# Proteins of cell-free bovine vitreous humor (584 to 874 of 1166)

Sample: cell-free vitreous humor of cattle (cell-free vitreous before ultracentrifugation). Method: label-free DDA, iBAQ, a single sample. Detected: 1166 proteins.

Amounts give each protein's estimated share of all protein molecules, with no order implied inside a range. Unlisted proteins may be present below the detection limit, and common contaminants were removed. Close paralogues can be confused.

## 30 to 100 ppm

| gene name | name |
| --- | --- |
| AARS | AARS protein |
| ABHD14A | Uncharacterized protein |
| ACHE | Acetylcholinesterase |
| ACO1 | Cytoplasmic aconitate hydratase |
| ACP1 | Low molecular weight phosphotyrosine protein phosphatase |
| ACTR3 | Actin-related protein 3 |
| ADIPOQ | Adiponectin |
| ADK | Uncharacterized protein |
| AEBP1 | Uncharacterized protein |
| AHCYL1 | Adenosylhomocysteinase |
| AMY2B | Alpha-amylase |
| ANGPTL7 | Angiopoietin-related protein 7 |
| ANP32E | Uncharacterized protein |
| APRT | Adenine phosphoribosyltransferase |
| ARMH4 | Armadillo-like helical domain-containing protein 4 |
| ARPC2 | Actin-related protein 2/3 complex subunit 2 |
| ARPC3 | Actin-related protein 2/3 complex subunit 3 |
| ARPC4 | Actin-related protein 2/3 complex subunit 4 |
| ASL | Argininosuccinate lyase |
| ATP6V1B2 | V-type proton ATPase subunit B, brain isoform |
| ATP6V1E1 | V-type proton ATPase subunit E 1 |
| ATP6V1G2/ATP6V1G1 | V-type proton ATPase subunit G 2 |
| B3GALNT1 | Uncharacterized protein |
| B4GALT1 | Beta-1,4-galactosyltransferase 1 |
| BDH2 | Dehydrogenase/reductase SDR family member 6 |
| BOLA2B | Uncharacterized protein |
| C1R | Complement component 1, r subcomponent |
| C5 | Complement C5a anaphylatoxin |
| C8G | C8G protein |
| CA11 | Carbonic anhydrase-related protein 11 |
| CADPS | Uncharacterized protein |
| CBLN1 | Cerebellin-1 |
| CCT4 | T-complex protein 1 subunit delta |
| CDC37 | Hsp90 co-chaperone Cdc37 |
| CFP | Complement factor properdin |
| CHORDC1 | Cysteine and histidine-rich domain-containing protein 1 |
| CIAPIN1 | Anamorsin |
| CILP | Uncharacterized protein |
| CMAS | N-acylneuraminate cytidylyltransferase |
| CNTN2 | Uncharacterized protein |
| COCH | Cochlin |
| COL18A1 | Uncharacterized protein |
| COL5A3 | Uncharacterized protein |
| COL6A1 | Uncharacterized protein |
| CTSV/CTSL | Cathepsin L2 |
| CYGB | Uncharacterized protein |
| DCN | Decorin |
| DCPS | m7GpppX diphosphatase |
| DNAJC8 | Uncharacterized protein |
| DNM3 | Uncharacterized protein |
| DNPH1 | 2-deoxynucleoside 5-phosphate N-hydrolase 1 |
| DUSP3 | DUSP3 protein |
| ECM1 | ECM1 protein |
| EEF1B | Elongation factor 1-beta |
| EEF1G | Elongation factor 1-gamma |
| EGFLAM | Pikachurin |
| EIF2S1 | Eukaryotic translation initiation factor 2 subunit 1 |
| EIF4E | Eukaryotic translation initiation factor 4E |
| EPM2AIP1 | Uncharacterized protein |
| ERP44 | Endoplasmic reticulum resident protein 44 |
| EZR/RDX | Ezrin |
| FAIM | Fas apoptotic inhibitory molecule 1 |
| FAM169A | Uncharacterized protein |
| FN3KRP | Fructosamine 3 kinase related protein |
| G3N286 | Uncharacterized protein |
| GABARAPL2 | Gamma-aminobutyric acid receptor-associated protein-like 2 |
| GALNS | Uncharacterized protein |
| GALNT10 | Uncharacterized protein |
| GANAB | Uncharacterized protein |
| GART | Trifunctional purine biosynthetic protein adenosine-3 |
| GBA1 | Lysosomal acid glucosylceramidase |
| GDF11 | Uncharacterized protein |
| GFAP | Glial fibrillary acidic protein |
| GLA | Uncharacterized protein |
| GLRX3 | Glutaredoxin-3 |
| GM2A | Uncharacterized protein |
| GNAT1/GNAT3/GNAT2 | Guanine nucleotide-binding protein G(t) subunit alpha-1 |
| GNL1 | Uncharacterized protein |
| GNS | N-acetylglucosamine-6-sulfatase |
| GPR37 | G protein-coupled receptor 37 (Endothelin receptor type B-like) |
| GPX1 | Glutathione peroxidase 1 |
| GPX3 | Glutathione peroxidase 3 |
| GPX4 | Phospholipid hydroperoxide glutathione peroxidase |
| GSPT1 | G1 to S phase transition 1 |
| H2AJ/H2AC20 | Histone H2A.J |
| H2BC12 | Histone H2B type 1-K |
| HEBP1 | Heme-binding protein 1 |
| HINT2 | Adenosine 5'-monophosphoramidase HINT2 |
| HMBS | Porphobilinogen deaminase |
| HMCN1 | Uncharacterized protein |
| HNRNPA2B1 | Heterogeneous nuclear ribonucleoproteins A2/B1 |
| HNRNPH2 | Heterogeneous nuclear ribonucleoprotein H2 |
| HSPA13 | Heat shock 70 kDa protein 13 |
| IAH1 | Isoamyl acetate-hydrolyzing esterase 1 homolog |
| INPP1 | Inositol polyphosphate 1-phosphatase |
| ITM2B | Integral membrane protein 2B |
| KHDRBS1 | KH domain containing, RNA binding, signal transduction associated 1 |
| KIT | Mast/stem cell growth factor receptor Kit |
| KNG2 | Kininogen-2 |
| LASP1 | LIM and SH3 domain protein 1 |
| LCP1 | Uncharacterized protein |
| LGALSL | Galectin |
| LGMN | Legumain |
| LMAN1 | Uncharacterized protein |
| LOC100849654 | Histone H4 |
| LOC506828 | Pregnancy zone protein |
| LOC525947 | Inhibitor of carbonic anhydrase |
| LSM2 | LSM2 protein |
| LSM8 | U6 snRNA-associated Sm-like protein LSm8 |
| LTA4H | Leukotriene A-4 hydrolase |
| LYPLA1 | Acyl-protein thioesterase 1 |
| MAP1B | Uncharacterized protein |
| MAPRE1 | Microtubule-associated protein RP/EB family member 1 |
| MAT2A | S-adenosylmethionine synthase |
| MGC139448 | Netrin G1 |
| MMP2 | 72 kDa type IV collagenase |
| MPP2 | Uncharacterized protein |
| MRC2 | Uncharacterized protein |
| MSRA | Mitochondrial peptide methionine sulfoxide reductase |
| NAP1L1 | Nucleosome assembly protein 1-like 1 |
| NEFM | Neurofilament medium polypeptide |
| NEO1 | Uncharacterized protein |
| NIF3L1 | NIF3-like protein 1 |
| NLGN2 | Uncharacterized protein |
| NPTXR | Uncharacterized protein |
| NQO2 | NAD(P)H dehydrogenase, quinone 2 |
| NSFL1C | NSFL1 cofactor p47 |
| NUDT14 | Uridine diphosphate glucose pyrophosphatase NUDT14 |
| OLA1 | Obg-like ATPase 1 |
| PAICS | Phosphoribosylaminoimidazole carboxylase, phosphoribosylaminoimidazole succinocarboxamide synthetase |
| PCBP2 | Poly(RC) binding protein 2 |
| PCOLCE | Procollagen C-endopeptidase enhancer |
| PCSK1 | Neuroendocrine convertase 1 |
| PDIA3 | Protein disulfide-isomerase A3 |
| PFDN5 | Prefoldin subunit 5 |
| PGM2 | PGM2 protein |
| PGM2L1 | PGM2L1 protein |
| PGM3 | Uncharacterized protein |
| PLPBP | Pyridoxal phosphate homeostasis protein |
| PNPO | Pyridoxine-5'-phosphate oxidase |
| PPIL1 | Peptidyl-prolyl cis-trans isomerase-like 1 |
| PPM1E | Uncharacterized protein |
| PPME1 | Protein phosphatase methylesterase 1 |
| PRRT3 | Uncharacterized protein |
| PRSS35 | Inactive serine protease 35 |
| PSMA1 | Proteasome subunit alpha type-1 |
| PSMA3 | Proteasome subunit alpha type-3 |
| PSMA4 | Proteasome subunit alpha type-4 |
| PSMA6 | Proteasome subunit alpha type-6 |
| PSMB2 | Proteasome subunit beta type-2 |
| PSMB5 | Proteasome subunit beta type-5 |
| PSMC4 | 26S proteasome regulatory subunit 6B |
| PTPRG | Uncharacterized protein |
| PTPRZ1 | Uncharacterized protein |
| RAB14 | RAB14 protein |
| RHOA/RHOC | Transforming protein RhoA |
| ROBO1 | Uncharacterized protein |
| RTN4 | Reticulon |
| SAE1 | SUMO-activating enzyme subunit 1 |
| SARS1 | Serine--tRNA ligase, cytoplasmic |
| SCGN | Secretagogin |
| SEMA3E | Uncharacterized protein |
| SEMA3F | Uncharacterized protein |
| SEMA6A | Uncharacterized protein |
| SEPTIN7 | Septin-7 |
| SGTA | Small glutamine-rich tetratricopeptide repeat-containing protein alpha |
| SHBG | SHBG protein |
| SMS | Spermine synthase |
| SNAP91 | Uncharacterized protein |
| SPR | Sepiapterin reductase |
| SULT4A1 | Sulfotransferase family 4A, member 1 |
| THBS4 | Thrombospondin-4 |
| THY1 | Thy-1 cell surface antigen |
| TMEM132A | Uncharacterized protein |
| TNR | Uncharacterized protein |
| TOLLIP | Toll-interacting protein |
| TPP1 | Tripeptidyl-peptidase 1 |
| TRIM23 | Uncharacterized protein |
| TSC22D1 | TSC22 domain family protein 1 |
| TSN | Translin |
| TXNRD1 | Thioredoxin reductase 1, cytoplasmic |
| UBA2 | UBA2 protein |
| UBE2M | NEDD8-conjugating enzyme Ubc12 |
| UGP2 | UTP--glucose-1-phosphate uridylyltransferase |
| UNC119 | Protein unc-119 homolog A |
| USP14 | Ubiquitin carboxyl-terminal hydrolase 14 |
| USP5 | Ubiquitin carboxyl-terminal hydrolase |
| VBP1 | Prefoldin subunit 3 |
| VCP | Transitional endoplasmic reticulum ATPase |
| VLDLR | Uncharacterized protein |
| VSTM2B | Uncharacterized protein |
| WNT7A | Protein Wnt |

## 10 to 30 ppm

| gene name | protein |
| --- | --- |
| ACE | Angiotensin-converting enzyme |
| AHSA1 | AHA1, activator of heat shock 90kDa protein ATPase homolog 1 (Yeast) |
| AKR7A2 | Uncharacterized protein |
| ALCAM | CD166 antigen |
| ARF5 | ARF5 protein |
| ARPC1A | Actin-related protein 2/3 complex subunit 1A |
| ARR3 | Arrestin-C |
| ART3 | Uncharacterized protein |
| C1QB | Complement C1q subcomponent subunit B |
| C6 | Complement component C6 |
| C8A | Uncharacterized protein |
| C8B | Uncharacterized protein |
| CA10 | Carbonic anhydrase-related protein 10 |
| CAB39 | Calcium-binding protein 39 |
| CCT6A | T-complex protein 1 subunit zeta |
| CCT8 | T-complex protein 1 subunit theta |
| CDC42 | Cell division control protein 42 homolog |
| CDH13 | Cadherin-13 |
| CDK5 | Cyclin-dependent kinase 5 |
| CERS4 | Ceramide synthase 4 |
| CNBP | CCHC-type zinc finger nucleic acid binding protein |
| COL11A1 | Collagen alpha-1(XI) chain |
| COPS2 | Uncharacterized protein |
| COPS5 | Uncharacterized protein |
| COPS6 | COP9 signalosome complex subunit 6 |
| CTSZ | Cathepsin Z |
| CTTN | Cortactin |
| DDB1 | DNA damage-binding protein 1 |
| DIRAS1 | Uncharacterized protein |
| DMP1 | Dentin matrix acidic phosphoprotein 1 |
| DPP3 | Uncharacterized protein |
| DSC2 | Desmocollin-2 |
| EFNB2 | Uncharacterized protein |
| EIF4A1 | Eukaryotic initiation factor 4A-I |
| ELOC | Elongin-C |
| EPB41L2 | Uncharacterized protein |
| FANCB | Uncharacterized protein |
| FARSA | FARSA protein |
| FIS1 | Mitochondrial fission 1 protein |
| G6PD | Glucose-6-phosphate 1-dehydrogenase |
| GALNT1 | Polypeptide N-acetylgalactosaminyltransferase 1 |
| GARS | GARS protein |
| GNAO1 | Guanine nucleotide-binding protein G(o) subunit alpha |
| GNPDA1/GNPDA2 | Glucosamine-6-phosphate deaminase 1 |
| GPC5 | Uncharacterized protein |
| GSK3A | GSK3A protein |
| HARS1 | Histidine--tRNA ligase, cytoplasmic |
| HMGN2 | Non-histone chromosomal protein HMG-17 |
| HNRNPA0 | Uncharacterized protein |
| HS6ST3 | Uncharacterized protein |
| HSPA4L | Uncharacterized protein |
| IDS | Uncharacterized protein |
| KPNB1 | Uncharacterized protein |
| LOC785379 | MOGAT2 protein |
| LOXL1 | Lysyl oxidase homolog 1 |
| LRP11 | Uncharacterized protein |
| MAN1A1 | Uncharacterized protein |
| MAP1A | Uncharacterized protein |
| MAP6 | Uncharacterized protein |
| MAPK3 | Uncharacterized protein |
| MFGE8 | Lactadherin |
| NACA | Nascent polypeptide-associated complex subunit alpha |
| NCL | Uncharacterized protein |
| NID1 | Uncharacterized protein |
| NRXN2 | Uncharacterized protein |
| NUDT4 | Uncharacterized protein |
| OLFM1 | Uncharacterized protein |
| OXR1 | Oxidation resistance protein 1 |
| PDCD6IP | Uncharacterized protein |
| PFDN2 | Prefoldin subunit 2 |
| PI16 | Peptidase inhibitor 16 |
| PLA1A | Phospholipase A1 member A |
| PLBD2 | Putative phospholipase B-like 2 |
| PLXDC2 | Plexin domain containing 2 |
| PRDX5 | Peroxiredoxin-5, mitochondrial |
| PRELP | Prolargin |
| PREP | Prolyl endopeptidase |
| PREPL | Uncharacterized protein |
| PRKACB | cAMP-dependent protein kinase catalytic subunit beta |
| PROC | Vitamin K-dependent protein C |
| PRPS1 | Ribose-phosphate pyrophosphokinase 1 |
| PRSS23 | Serine protease 23 |
| PTPN11 | Tyrosine-protein phosphatase non-receptor type |
| PVRL2 | Poliovirus receptor-related 2 (Herpesvirus entry mediator B) |
| RAB2A | RAB2A, member RAS oncogene family |
| RAB5C | Ras-related protein Rab-5C |
| SEC14L2 | SEC14-like protein 2 |
| SEMA4B | Uncharacterized protein |
| SERPINA10 | SERPINA10 protein |
| SLITRK2 | Uncharacterized protein |
| STX1B | Syntaxin-1B |
| TARS1 | Threonine--tRNA ligase 1, cytoplasmic |
| TBCB | Tubulin-folding cofactor B |
| TKFC | Triokinase/FMN cyclase |
| TWSG1 | Twisted gastrulation homolog 1 (Drosophila) |
| TXNDC17 | Uncharacterized protein |
| UFC1 | Ubiquitin-fold modifier-conjugating enzyme 1 |
| VASN | Uncharacterized protein |
| VPS35 | Vacuolar protein sorting-associated protein 35 |